**Tubulin beta chain (TUBB3), Oryctolagus cuniculus**

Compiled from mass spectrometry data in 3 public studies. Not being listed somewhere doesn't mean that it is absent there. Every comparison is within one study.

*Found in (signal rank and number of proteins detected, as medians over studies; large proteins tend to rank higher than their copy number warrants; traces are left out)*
- liver (Oryctolagus cuniculus with Rabbit haemorrhagic disease virus) [rank 840 of 1200 (1 study)]
- heart left ventricle [rank 2700 of 4300 (1 study)]

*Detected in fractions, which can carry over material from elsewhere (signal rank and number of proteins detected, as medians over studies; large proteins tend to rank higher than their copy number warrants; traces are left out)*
- brain, extracellular vesicles [rank 97 of 1600 (1 study)]